Title: Saccharomyces cerevisiae GAL3 Protein GAL3

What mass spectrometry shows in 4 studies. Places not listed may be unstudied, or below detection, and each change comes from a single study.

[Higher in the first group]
ethanol vs glucose as carbon source, wild type, in Saccharomyces cerevisiae cells: quantified only in WT ethanol (n=4)
oleate vs glucose as carbon source, in whole cells of Saccharomyces cerevisiae strain BY4741: 4.8× (n=4)

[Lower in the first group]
2 h recovery vs YPE growth, wild type, in Saccharomyces cerevisiae cells: 1.7× (n=3)

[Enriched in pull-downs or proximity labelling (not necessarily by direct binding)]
DestniID-Odc1 proximity labeling vs empty-vector control, in streptavidin pull-downs of desthiobiotin-labeled proteins from Saccharomyces cerevisiae cells: 2.1× (n=3)